Proteome of Escherichia coli BW25113 Δlpd carrying the Cupriavidus necator formate dehydrogenase plasmid without induction (1 to 446 of 1340)

Deleting lpd removes the shared E3 subunit of pyruvate and 2-oxoglutarate dehydrogenases, leaving E. coli short of NADH-generating capacity, so its growth on acetate depends on an extra energy source such as formate oxidised by a heterologous formate dehydrogenase. This strain carries the multi-subunit, molybdenum-dependent FDH operon of Cupriavidus necator (fdsGBACD) on a low-copy IPTG-inducible plasmid, here sampled without IPTG.

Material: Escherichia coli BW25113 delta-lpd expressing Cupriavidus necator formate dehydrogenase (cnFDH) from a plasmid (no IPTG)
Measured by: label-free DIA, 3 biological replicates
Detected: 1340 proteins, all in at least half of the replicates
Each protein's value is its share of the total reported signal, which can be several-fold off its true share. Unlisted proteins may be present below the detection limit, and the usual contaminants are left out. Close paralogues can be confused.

1. aceA (Isocitrate lyase)	96000 ppm
2. tufA (Elongation factor Tu 1)	51000 ppm
3. ompA (Outer membrane protein A)	25000 ppm
4. aceB (Malate synthase A)	19000 ppm
5. acnB (Aconitate hydratase 2)	18000 ppm
6. gatZ (D-tagatose-1,6-bisphosphate aldolase subunit GatZ)	13000 ppm
7. metE (5-methyltetrahydropteroyltriglutamate--homocysteine methyltransferase)	13000 ppm
8. icd (Isocitrate dehydrogenase)	13000 ppm
9. gltA (Citrate synthase)	10000 ppm
10. ilvC (Ketol-acid reductoisomerase)	10000 ppm
11. fusA (Elongation factor G)	9800 ppm
12. aldA (Lactaldehyde dehydrogenase)	9300 ppm
13. ompC (Outer membrane protein C)	8900 ppm
14. gapA (Glyceraldehyde-3-phosphate dehydrogenase A)	8500 ppm
15. sucC (Succinyl-CoA ligase)	8100 ppm
16. rpoC (DNA-directed RNA polymerase subunit beta')	7900 ppm
17. pflB (Formate acetyltransferase 1)	7900 ppm
18. dps (DNA protection during starvation protein)	7800 ppm
19. mdh (Malate dehydrogenase)	7800 ppm
20. atpA (ATP synthase subunit alpha)	7500 ppm
21. sucA (2-oxoglutarate dehydrogenase E1 component)	7100 ppm
22. gatY (D-tagatose-1,6-bisphosphate aldolase subunit GatY)	6900 ppm
23. adhE (Aldehyde-alcohol dehydrogenase)	6900 ppm
24. rpoB (DNA-directed RNA polymerase subunit beta)	6700 ppm
25. leuA (2-isopropylmalate synthase)	6700 ppm
26. dppA (Periplasmic dipeptide transport protein)	6700 ppm
27. cysK (Cysteine synthase A)	6600 ppm
28. dnaK (Chaperone protein DnaK)	6300 ppm
29. lacI (Lactose operon repressor)	6200 ppm
30. groL (60 kDa chaperonin)	6200 ppm
31. pckA (Phosphoenolpyruvate carboxykinase)	5800 ppm
32. eno (Enolase)	5200 ppm
33. aceE (Pyruvate dehydrogenase E1 component)	5200 ppm
34. katE (Catalase HPII)	5100 ppm
35. ahpC (Alkyl hydroperoxide reductase subunit C)	4700 ppm
36. pyrB (Aspartate carbamoyltransferase catalytic chain)	4500 ppm
37. atpD (ATP synthase subunit beta)	4500 ppm
38. gadB (Glutamate decarboxylase beta)	4500 ppm
39. fdsA (Formate dehydrogenase)	4300 ppm
40. acs (Acetyl-coenzyme A synthetase)	4300 ppm
41. sdhA (Succinate dehydrogenase flavoprotein subunit)	4200 ppm
42. pgk (Phosphoglycerate kinase)	4100 ppm
43. maeB (NADP-dependent malic enzyme)	4100 ppm
44. pykF (Pyruvate kinase I)	4000 ppm
45. gltB (Glutamate synthase)	4000 ppm
46. tig (Trigger factor)	3900 ppm
47. aspC (Aspartate aminotransferase)	3900 ppm
48. pheT (Phenylalanine--tRNA ligase beta subunit)	3900 ppm
49. rpsA (30S ribosomal protein S1)	3900 ppm
50. leuB (3-isopropylmalate dehydrogenase)	3900 ppm
51. acnA (Aconitate hydratase 1)	3900 ppm
52. carB (Carbamoyl-phosphate synthase large chain)	3600 ppm
53. pnp (Polyribonucleotide nucleotidyltransferase)	3500 ppm
54. gpmA (2,3-bisphosphoglycerate-dependent phosphoglycerate mutase)	3500 ppm
55. ppc (Phosphoenolpyruvate carboxylase)	3400 ppm
56. gnd (6-phosphogluconate dehydrogenase, decarboxylating)	3400 ppm
57. ppsA (Phosphoenolpyruvate synthase)	3400 ppm
58. fbaB (Fructose-bisphosphate aldolase class 1)	3300 ppm
59. rplE (50S ribosomal protein L5)	3200 ppm
60. ileS (Isoleucine--tRNA ligase)	3200 ppm
61. rpsD (30S ribosomal protein S4)	3200 ppm
62. sucD (Succinyl-CoA ligase)	3100 ppm
63. infB (Translation initiation factor IF-2)	3100 ppm
64. purA (Adenylosuccinate synthetase)	3100 ppm
65. tsf (Elongation factor Ts)	3000 ppm
66. ilvB (Acetolactate synthase isozyme 1 large subunit)	3000 ppm
67. clpB (Chaperone protein ClpB)	2900 ppm
68. sucB (Dihydrolipoyllysine-residue succinyltransferase component of 2-oxoglutarate dehydrogenase complex)	2800 ppm
69. rplA (50S ribosomal protein L1)	2700 ppm
70. rplB (50S ribosomal protein L2)	2700 ppm
71. fdsB (NAD-dependent formate dehydrogenase beta subunit)	2600 ppm
72. sodA (Superoxide dismutase)	2600 ppm
73. rpoA (DNA-directed RNA polymerase subunit alpha)	2600 ppm
74. fabB (3-oxoacyl-[acyl-carrier-protein] synthase 1)	2500 ppm
75. rne (Ribonuclease E)	2500 ppm
76. rpsC (30S ribosomal protein S3)	2500 ppm
77. glyA (Serine hydroxymethyltransferase)	2400 ppm
78. livJ (Leu/Ile/Val-binding protein)	2400 ppm
79. oppA (Periplasmic oligopeptide-binding protein)	2400 ppm
80. rplF (50S ribosomal protein L6)	2400 ppm
81. ompF (Outer membrane protein F)	2400 ppm
82. rplI (50S ribosomal protein L9)	2300 ppm
83. leuC (3-isopropylmalate dehydratase large subunit)	2300 ppm
84. asd (Aspartate-semialdehyde dehydrogenase)	2300 ppm
85. gdhA (NADP-specific glutamate dehydrogenase)	2200 ppm
86. iscS (Cysteine desulfurase IscS)	2200 ppm
87. bamA (Outer membrane protein assembly factor BamA)	2200 ppm
88. katG (Catalase-peroxidase)	2200 ppm
89. talB (Transaldolase B)	2100 ppm
90. rpsG (30S ribosomal protein S7)	2100 ppm
91. serA (D-3-phosphoglycerate dehydrogenase)	2100 ppm
92. thrA (Bifunctional aspartokinase/homoserine dehydrogenase 1)	2100 ppm
93. glyS (Glycine--tRNA ligase beta subunit)	2000 ppm
94. glcB (Malate synthase G)	2000 ppm
95. metQ (D-methionine-binding lipoprotein MetQ)	1900 ppm
96. gatA (Galactitol-specific phosphotransferase enzyme IIA component)	1900 ppm
97. glnA (Glutamine synthetase)	1900 ppm
98. aspS (Aspartate--tRNA ligase)	1800 ppm
99. fumA (Fumarate hydratase class I, aerobic)	1800 ppm
100. rplD (50S ribosomal protein L4)	1800 ppm
101. rpsB (30S ribosomal protein S2)	1800 ppm
102. pta (Phosphate acetyltransferase)	1800 ppm
103. pgi (Glucose-6-phosphate isomerase)	1800 ppm
104. rpsE (30S ribosomal protein S5)	1800 ppm
105. ptsI (Phosphoenolpyruvate-protein phosphotransferase)	1800 ppm
106. serC (Phosphoserine aminotransferase)	1800 ppm
107. rpsI (30S ribosomal protein S9)	1800 ppm
108. valS (Valine--tRNA ligase)	1700 ppm
109. sdhB (Succinate dehydrogenase iron-sulfur subunit)	1700 ppm
110. prs (Ribose-phosphate pyrophosphokinase)	1700 ppm
111. pepN (Aminopeptidase N)	1700 ppm
112. serS (Serine--tRNA ligase)	1700 ppm
113. cysJ (Sulfite reductase)	1700 ppm
114. tktA (Transketolase 1)	1600 ppm
115. proS (Proline--tRNA ligase)	1600 ppm
116. purL (Phosphoribosylformylglycinamidine synthase)	1600 ppm
117. asnS (Asparagine--tRNA ligase)	1600 ppm
118. rho (Transcription termination factor Rho)	1600 ppm
119. tnaA (Tryptophanase)	1600 ppm
120. yeaG (Uncharacterized protein YeaG)	1600 ppm
121. alaS (Alanine--tRNA ligase)	1600 ppm
122. guaA (GMP synthase [glutamine-hydrolyzing])	1600 ppm
123. fbaA (Fructose-bisphosphate aldolase class 2)	1600 ppm
124. pepD (Cytosol non-specific dipeptidase)	1600 ppm
125. lysS (Lysine--tRNA ligase)	1600 ppm
126. nuoC (NADH-quinone oxidoreductase subunit C/D)	1600 ppm
127. rpsM (30S ribosomal protein S13)	1600 ppm
128. gatC (Galactitol permease IIC component)	1500 ppm
129. talA (Transaldolase A)	1500 ppm
130. rplJ (50S ribosomal protein L10)	1500 ppm
131. lpp (Major outer membrane lipoprotein Lpp)	1500 ppm
132. ahpF (Alkyl hydroperoxide reductase subunit F)	1500 ppm
133. rpsH (30S ribosomal protein S8)	1500 ppm
134. htpG (Chaperone protein HtpG)	1500 ppm
135. nuoG (NADH-quinone oxidoreductase subunit G)	1500 ppm
136. gabD (Succinate-semialdehyde dehydrogenase)	1500 ppm
137. nusA (Transcription termination/antitermination protein NusA)	1400 ppm
138. rplV (50S ribosomal protein L22)	1400 ppm
139. crp (cAMP-activated global transcriptional regulator CRP)	1400 ppm
140. yjjK (Uncharacterized ABC transporter ATP-binding protein YjjK)	1400 ppm
141. rplO (50S ribosomal protein L15)	1400 ppm
142. ompT (Protease 7)	1400 ppm
143. aceF (Dihydrolipoyllysine-residue acetyltransferase component of pyruvate dehydrogenase complex)	1400 ppm
144. aldB (Aldehyde dehydrogenase B)	1400 ppm
145. ompX (Outer membrane protein X)	1400 ppm
146. metK (S-adenosylmethionine synthase)	1400 ppm
147. cspC (Cold shock-like protein CspC)	1400 ppm
148. pykA (Pyruvate kinase II)	1400 ppm
149. metH (Methionine synthase)	1400 ppm
150. guaB (Inosine-5'-monophosphate dehydrogenase)	1400 ppm
151. poxB (Pyruvate dehydrogenase [ubiquinone])	1400 ppm
152. gabT (4-aminobutyrate aminotransferase GabT)	1400 ppm
153. rplQ (50S ribosomal protein L17)	1300 ppm
154. tktB (Transketolase 2)	1300 ppm
155. wrbA (NAD(P)H dehydrogenase (quinone))	1300 ppm
156. gatD (Galactitol-1-phosphate 5-dehydrogenase)	1300 ppm
157. pheS (Phenylalanine--tRNA ligase alpha subunit)	1300 ppm
158. rplM (50S ribosomal protein L13)	1300 ppm
159. leuS (Leucine--tRNA ligase)	1300 ppm
160. fliY (Cystine-binding periplasmic protein)	1300 ppm
161. ftsZ (Cell division protein FtsZ)	1200 ppm
162. fabG (3-oxoacyl-[acyl-carrier-protein] reductase FabG)	1200 ppm
163. fabI (Enoyl-[acyl-carrier-protein] reductase)	1200 ppm
164. rplC (50S ribosomal protein L3)	1200 ppm
165. metG (Methionine--tRNA ligase)	1200 ppm
166. thrS (Threonine--tRNA ligase)	1200 ppm
167. rpsJ (30S ribosomal protein S10)	1200 ppm
168. cysI (Sulfite reductase)	1200 ppm
169. secA (Protein translocase subunit SecA)	1100 ppm
170. pyrI (Aspartate carbamoyltransferase regulatory chain)	1100 ppm
171. mreB (Rod shape-determining protein MreB)	1100 ppm
172. purH (Bifunctional purine biosynthesis protein PurH)	1100 ppm
173. tabA (Toxin-antitoxin biofilm protein TabA)	1100 ppm
174. tpx (Thiol peroxidase)	1100 ppm
175. pepB (Peptidase B)	1100 ppm
176. rplK (50S ribosomal protein L11)	1100 ppm
177. pyrC (Dihydroorotase)	1100 ppm
178. acuI (Probable acrylyl-CoA reductase AcuI)	1100 ppm
179. moaB (Molybdenum cofactor biosynthesis protein B)	1100 ppm
180. rplR (50S ribosomal protein L18)	1100 ppm
181. hupB (DNA-binding protein HU-beta)	1100 ppm
182. slp (Outer membrane protein slp)	1000 ppm
183. cysP (Thiosulfate-binding protein)	1000 ppm
184. ftsH (ATP-dependent zinc metalloprotease FtsH)	1000 ppm
185. lon (Lon protease)	1000 ppm
186. dapD (2,3,4,5-tetrahydropyridine-2,6-dicarboxylate N-succinyltransferase)	1000 ppm
187. rpsK (30S ribosomal protein S11)	1000 ppm
188. dcp (Peptidyl-dipeptidase dcp)	1000 ppm
189. rplP (50S ribosomal protein L16)	1000 ppm
190. hupA (DNA-binding protein HU-alpha)	1000 ppm
191. ydgA (Protein YdgA)	1000 ppm
192. lysC (Lysine-sensitive aspartokinase 3)	1000 ppm
193. arcA (Aerobic respiration control protein ArcA)	1000 ppm
194. rplS (50S ribosomal protein L19)	1000 ppm
195. hldD (ADP-L-glycero-D-manno-heptose-6-epimerase)	990 ppm
196. purC (Phosphoribosylaminoimidazole-succinocarboxamide synthase)	980 ppm
197. dld (D-lactate dehydrogenase)	980 ppm
198. thrC (Threonine synthase)	980 ppm
199. uspA (Universal stress protein A)	970 ppm
200. gyrA (DNA gyrase subunit A)	960 ppm
201. rplY (50S ribosomal protein L25)	960 ppm
202. thiC (Phosphomethylpyrimidine synthase)	960 ppm
203. putA (Bifunctional protein PutA)	960 ppm
204. gpr (L-glyceraldehyde 3-phosphate reductase)	950 ppm
205. crr (Glucose-specific phosphotransferase enzyme IIA component)	950 ppm
206. fadE (Acyl-coenzyme A dehydrogenase)	950 ppm
207. minD (Septum site-determining protein MinD)	950 ppm
208. mglB (D-galactose-binding periplasmic protein)	950 ppm
209. yahK (Aldehyde reductase YahK)	940 ppm
210. argG (Argininosuccinate synthase)	940 ppm
211. rplN (50S ribosomal protein L14)	940 ppm
212. ndk (Nucleoside diphosphate kinase)	940 ppm
213. manX (PTS system mannose-specific EIIAB component)	930 ppm
214. ygfZ (tRNA-modifying protein YgfZ)	920 ppm
215. gltX (Glutamate--tRNA ligase)	900 ppm
216. hisS (Histidine--tRNA ligase)	890 ppm
217. lrp (Leucine-responsive regulatory protein)	890 ppm
218. yqjD (Uncharacterized protein YqjD)	890 ppm
219. osmE (Osmotically-inducible lipoprotein E)	870 ppm
220. tyrB (Aromatic-amino-acid aminotransferase)	870 ppm
221. gltD (Glutamate synthase)	870 ppm
222. pheA (P-protein)	870 ppm
223. adk (Adenylate kinase)	850 ppm
224. argT (Lysine-arginine-ornithine-binding periplasmic protein)	840 ppm
225. maeA (NAD-dependent malic enzyme)	840 ppm
226. upp (Uracil phosphoribosyltransferase)	840 ppm
227. sthA (Soluble pyridine nucleotide transhydrogenase)	840 ppm
228. osmC (Peroxiredoxin OsmC)	830 ppm
229. ygaU (Uncharacterized protein YgaU)	830 ppm
230. aspA (Aspartate ammonia-lyase)	820 ppm
231. gatB (Galactitol-specific phosphotransferase enzyme IIB component)	820 ppm
232. rnb (Exoribonuclease 2)	810 ppm
233. deoD (Purine nucleoside phosphorylase DeoD-type)	810 ppm
234. tolC (Outer membrane protein TolC)	800 ppm
235. pepA (Cytosol aminopeptidase)	800 ppm
236. tpiA (Triosephosphate isomerase)	800 ppm
237. fabA (3-hydroxydecanoyl-[acyl-carrier-protein] dehydratase)	790 ppm
238. rplT (50S ribosomal protein L20)	790 ppm
239. deoB (Phosphopentomutase)	790 ppm
240. rpsR (30S ribosomal protein S18)	770 ppm
241. groS (10 kDa chaperonin)	770 ppm
242. pntA (NAD(P) transhydrogenase subunit alpha)	770 ppm
243. purB (Adenylosuccinate lyase)	770 ppm
244. gyrB (DNA gyrase subunit B)	770 ppm
245. grxB (Glutaredoxin-2)	760 ppm
246. hslU (ATP-dependent protease ATPase subunit HslU)	760 ppm
247. zwf (Glucose-6-phosphate 1-dehydrogenase)	750 ppm
248. aroF (Phospho-2-dehydro-3-deoxyheptonate aldolase, Tyr-sensitive)	750 ppm
249. glnS (Glutamine--tRNA ligase)	740 ppm
250. rplX (50S ribosomal protein L24)	740 ppm
251. sspA (Stringent starvation protein A)	740 ppm
252. fadB (Fatty acid oxidation complex subunit alpha)	720 ppm
253. frr (Ribosome-recycling factor)	720 ppm
254. dacC (D-alanyl-D-alanine carboxypeptidase DacC)	720 ppm
255. pgm (Phosphoglucomutase)	700 ppm
256. secD (Protein translocase subunit SecD)	700 ppm
257. phoP (Transcriptional regulatory protein PhoP)	700 ppm
258. prlC (Oligopeptidase A)	700 ppm
259. mfd (Transcription-repair-coupling factor)	700 ppm
260. glgB (1,4-alpha-glucan branching enzyme GlgB)	690 ppm
261. typA (GTP-binding protein TypA/BipA)	690 ppm
262. cysN (Sulfate adenylyltransferase subunit 1)	680 ppm
263. pfkA (6-phosphofructokinase isozyme 1)	680 ppm
264. rpsL (30S ribosomal protein S12)	680 ppm
265. atpG (ATP synthase gamma chain)	680 ppm
266. cyoB (Cytochrome bo(3) ubiquinol oxidase subunit 1)	680 ppm
267. nrdA (Ribonucleoside-diphosphate reductase 1 subunit alpha)	680 ppm
268. rpoD (RNA polymerase sigma factor RpoD)	670 ppm
269. glnH (Glutamine-binding periplasmic protein)	670 ppm
270. gltI (Glutamate/aspartate periplasmic-binding protein)	660 ppm
271. pepQ (Xaa-Pro dipeptidase)	660 ppm
272. sodB (Superoxide dismutase)	650 ppm
273. carA (Carbamoyl-phosphate synthase small chain)	650 ppm
274. lepA (Elongation factor 4)	640 ppm
275. rpsS (30S ribosomal protein S19)	640 ppm
276. ydgH (Protein YdgH)	640 ppm
277. glgA (Glycogen synthase)	630 ppm
278. rpmD (50S ribosomal protein L30)	630 ppm
279. trpB (Tryptophan synthase beta chain)	630 ppm
280. rnr (Ribonuclease R)	630 ppm
281. glgP (Glycogen phosphorylase)	620 ppm
282. polA (DNA polymerase I)	620 ppm
283. nadE (NH(3)-dependent NAD(+) synthetase)	620 ppm
284. elaB (Protein ElaB)	620 ppm
285. glgC (Glucose-1-phosphate adenylyltransferase)	610 ppm
286. rpsU (30S ribosomal protein S21)	610 ppm
287. hdhA (7-alpha-hydroxysteroid dehydrogenase)	610 ppm
288. rpsF (30S ribosomal protein S6)	610 ppm
289. hycE (Formate hydrogenlyase subunit 5)	600 ppm
290. hchA (Molecular chaperone Hsp31 and glyoxalase 3)	600 ppm
291. cydA (Cytochrome bd-I ubiquinol oxidase subunit 1)	600 ppm
292. metC (Cystathionine beta-lyase MetC)	600 ppm
293. leuD (3-isopropylmalate dehydratase small subunit)	600 ppm
294. yncE (Uncharacterized protein YncE)	600 ppm
295. topA (DNA topoisomerase 1)	600 ppm
296. adhP (Alcohol dehydrogenase, propanol-preferring)	590 ppm
297. hisD (Histidinol dehydrogenase)	590 ppm
298. ffh (Signal recognition particle protein)	590 ppm
299. glmS (Glutamine--fructose-6-phosphate aminotransferase [isomerizing])	590 ppm
300. nuoF (NADH-quinone oxidoreductase subunit F)	590 ppm
301. clpA (ATP-dependent Clp protease ATP-binding subunit ClpA)	590 ppm
302. rpmB (50S ribosomal protein L28)	590 ppm
303. rplU (50S ribosomal protein L21)	590 ppm
304. ilvI (Acetolactate synthase isozyme 3 large subunit)	590 ppm
305. otsA (Alpha,alpha-trehalose-phosphate synthase)	590 ppm
306. infC (Translation initiation factor IF-3)	580 ppm
307. hns (DNA-binding protein H-NS)	580 ppm
308. ppa (Inorganic pyrophosphatase)	580 ppm
309. proA (Gamma-glutamyl phosphate reductase)	570 ppm
310. ppiD (Peptidyl-prolyl cis-trans isomerase D)	570 ppm
311. eda (KHG/KDPG aldolase)	570 ppm
312. dadA (D-amino acid dehydrogenase small subunit)	570 ppm
313. mukB (Chromosome partition protein MukB)	570 ppm
314. galF (UTP--glucose-1-phosphate uridylyltransferase)	570 ppm
315. aroG (Phospho-2-dehydro-3-deoxyheptonate aldolase, Phe-sensitive)	560 ppm
316. clpX (ATP-dependent Clp protease ATP-binding subunit ClpX)	560 ppm
317. hflK (Modulator of FtsH protease HflK)	550 ppm
318. ptsH (Phosphocarrier protein HPr)	540 ppm
319. recA (Protein RecA)	540 ppm
320. fabH (3-oxoacyl-[acyl-carrier-protein] synthase 3)	530 ppm
321. rpsP (30S ribosomal protein S16)	530 ppm
322. rbsB (D-ribose-binding periplasmic protein)	530 ppm
323. tyrA (T-protein)	520 ppm
324. ydfG (NADP-dependent 3-hydroxy acid dehydrogenase YdfG)	520 ppm
325. glpK (Glycerol kinase)	520 ppm
326. yajQ (UPF0234 protein YajQ)	520 ppm
327. atpF (ATP synthase subunit b)	520 ppm
328. glmM (Phosphoglucosamine mutase)	520 ppm
329. speA (Biosynthetic arginine decarboxylase)	520 ppm
330. gcvP (Glycine dehydrogenase (decarboxylating))	520 ppm
331. treA (Periplasmic trehalase)	520 ppm
332. accA (Acetyl-coenzyme A carboxylase carboxyl transferase subunit alpha)	520 ppm
333. acpP (Acyl carrier protein)	500 ppm
334. ybjP (Uncharacterized lipoprotein YbjP)	500 ppm
335. purT (Phosphoribosylglycinamide formyltransferase 2)	500 ppm
336. panC (Pantothenate synthetase)	490 ppm
337. rpsO (30S ribosomal protein S15)	490 ppm
338. agp (Glucose-1-phosphatase)	490 ppm
339. kdsA (2-dehydro-3-deoxyphosphooctonate aldolase)	490 ppm
340. acrA (Multidrug efflux pump subunit AcrA)	490 ppm
341. mdoG (Glucans biosynthesis protein G)	490 ppm
342. nusG (Transcription termination/antitermination protein NusG)	480 ppm
343. pepP (Xaa-Pro aminopeptidase)	480 ppm
344. tolB (Protein TolB)	480 ppm
345. argS (Arginine--tRNA ligase)	480 ppm
346. ushA (Protein UshA)	470 ppm
347. ridA (Enamine/imine deaminase)	470 ppm
348. galU (UTP--glucose-1-phosphate uridylyltransferase)	470 ppm
349. yfhM (Uncharacterized lipoprotein YfhM)	470 ppm
350. qorA (Quinone oxidoreductase 1)	470 ppm
351. accC (Biotin carboxylase)	460 ppm
352. fbp (Fructose-1,6-bisphosphatase class 1)	460 ppm
353. prr (Gamma-aminobutyraldehyde dehydrogenase)	450 ppm
354. pfkB (6-phosphofructokinase isozyme 2)	450 ppm
355. accD (Acetyl-coenzyme A carboxylase carboxyl transferase subunit beta)	440 ppm
356. bfr (Bacterioferritin)	440 ppm
357. mlaC (Probable phospholipid-binding protein MlaC)	440 ppm
358. pal (Peptidoglycan-associated lipoprotein)	440 ppm
359. udp (Uridine phosphorylase)	440 ppm
360. slyB (Outer membrane lipoprotein SlyB)	430 ppm
361. trpE (Anthranilate synthase component 1)	430 ppm
362. malE (Maltose-binding periplasmic protein)	430 ppm
363. purR (HTH-type transcriptional repressor PurR)	430 ppm
364. rplL (50S ribosomal protein L7/L12)	430 ppm
365. potF (Putrescine-binding periplasmic protein)	430 ppm
366. fkpA (FKBP-type peptidyl-prolyl cis-trans isomerase FkpA)	430 ppm
367. yhcB (Inner membrane protein YhcB)	430 ppm
368. prfB (Peptide chain release factor 2)	430 ppm
369. gstA (Glutathione S-transferase GstA)	430 ppm
370. gmhA (Phosphoheptose isomerase)	420 ppm
371. yeeZ (Protein YeeZ)	420 ppm
372. ybeZ (PhoH-like protein)	420 ppm
373. lldD (L-lactate dehydrogenase [cytochrome])	420 ppm
374. ydiJ (Uncharacterized protein YdiJ)	420 ppm
375. hflC (Modulator of FtsH protease HflC)	420 ppm
376. exbB (Biopolymer transport protein ExbB)	420 ppm
377. clpP (ATP-dependent Clp protease proteolytic subunit)	420 ppm
378. tyrS (Tyrosine--tRNA ligase)	410 ppm
379. uvrA (UvrABC system protein A)	410 ppm
380. curA (NADPH-dependent curcumin reductase)	410 ppm
381. gstB (Glutathione S-transferase GstB)	410 ppm
382. slyD (FKBP-type peptidyl-prolyl cis-trans isomerase SlyD)	410 ppm
383. rpsQ (30S ribosomal protein S17)	410 ppm
384. hldE (Bifunctional protein HldE)	410 ppm
385. rhlB (ATP-dependent RNA helicase RhlB)	410 ppm
386. bglA (6-phospho-beta-glucosidase BglA)	410 ppm
387. can (Carbonic anhydrase 2)	410 ppm
388. pyrG (CTP synthase)	400 ppm
389. malP (Maltodextrin phosphorylase)	400 ppm
390. mscS (Small-conductance mechanosensitive channel)	400 ppm
391. pmbA (Protein PmbA)	400 ppm
392. cspE (Cold shock-like protein CspE)	390 ppm
393. osmY (Osmotically-inducible protein Y)	390 ppm
394. plsB (Glycerol-3-phosphate acyltransferase)	390 ppm
395. gcd (Quinoprotein glucose dehydrogenase)	390 ppm
396. dapA (4-hydroxy-tetrahydrodipicolinate synthase)	390 ppm
397. fabF (3-oxoacyl-[acyl-carrier-protein] synthase 2)	390 ppm
398. fadA (3-ketoacyl-CoA thiolase)	390 ppm
399. cyoA (Cytochrome bo(3) ubiquinol oxidase subunit 2)	380 ppm
400. ilvN (Acetolactate synthase isozyme 1 small subunit)	380 ppm
401. surA (Chaperone SurA)	380 ppm
402. ybiC (Uncharacterized oxidoreductase YbiC)	380 ppm
403. mdoH (Glucans biosynthesis glucosyltransferase H)	380 ppm
404. ldcC (Lysine decarboxylase, constitutive)	380 ppm
405. codA (Cytosine deaminase)	380 ppm
406. potD (Spermidine/putrescine-binding periplasmic protein)	370 ppm
407. mtlA (PTS system mannitol-specific EIICBA component)	370 ppm
408. yfbU (UPF0304 protein YfbU)	360 ppm
409. dacA (D-alanyl-D-alanine carboxypeptidase DacA)	360 ppm
410. dapB (4-hydroxy-tetrahydrodipicolinate reductase)	360 ppm
411. trxB (Thioredoxin reductase)	360 ppm
412. rmlA1 (Glucose-1-phosphate thymidylyltransferase 1)	360 ppm
413. gadC (Probable glutamate/gamma-aminobutyrate antiporter)	360 ppm
414. map (Methionine aminopeptidase)	360 ppm
415. artI (Putative ABC transporter arginine-binding protein 2)	360 ppm
416. ydjA (Putative NAD(P)H nitroreductase YdjA)	360 ppm
417. rpiA (Ribose-5-phosphate isomerase A)	350 ppm
418. atpH (ATP synthase subunit delta)	350 ppm
419. hisC (Histidinol-phosphate aminotransferase)	350 ppm
420. metL (Bifunctional aspartokinase/homoserine dehydrogenase 2)	350 ppm
421. grpE (Protein GrpE)	350 ppm
422. metA (Homoserine O-succinyltransferase)	340 ppm
423. fklB (FKBP-type 22 kDa peptidyl-prolyl cis-trans isomerase)	340 ppm
424. rpsT (30S ribosomal protein S20)	340 ppm
425. trpS (Tryptophan--tRNA ligase)	340 ppm
426. pgl (6-phosphogluconolactonase)	340 ppm
427. hfq (RNA-binding protein Hfq)	340 ppm
428. rodZ (Cytoskeleton protein RodZ)	340 ppm
429. hemL (Glutamate-1-semialdehyde 2,1-aminomutase)	340 ppm
430. yajO (Uncharacterized oxidoreductase YajO)	340 ppm
431. yfcH (Epimerase family protein YfcH)	330 ppm
432. mtlD (Mannitol-1-phosphate 5-dehydrogenase)	330 ppm
433. ybaY (Uncharacterized lipoprotein YbaY)	330 ppm
434. ppiB (Peptidyl-prolyl cis-trans isomerase B)	330 ppm
435. ftsY (Signal recognition particle receptor FtsY)	330 ppm
436. ompR (Transcriptional regulatory protein OmpR)	330 ppm
437. ynhG (Probable L,D-transpeptidase YnhG)	330 ppm
438. folE (GTP cyclohydrolase 1)	320 ppm
439. uspE (Universal stress protein E)	320 ppm
440. deoC (Deoxyribose-phosphate aldolase)	320 ppm
441. pntB (NAD(P) transhydrogenase subunit beta)	320 ppm
442. yidC (Membrane protein insertase YidC)	310 ppm
443. ydbK (Probable pyruvate-flavodoxin oxidoreductase)	310 ppm
444. ygdH (LOG family protein YgdH)	310 ppm
445. glf (UDP-galactopyranose mutase)	310 ppm
446. der	310 ppm

Isocitrate lyase (aceA) and malate synthase (aceB) of the glyoxylate shunt are among the most abundant proteins, as expected for cells using acetate with a blocked oxidative route. The FDH catalytic subunit fdsA is detected even without inducer, reflecting leaky expression, and the plasmid-borne lac repressor (lacI) is also clearly detected.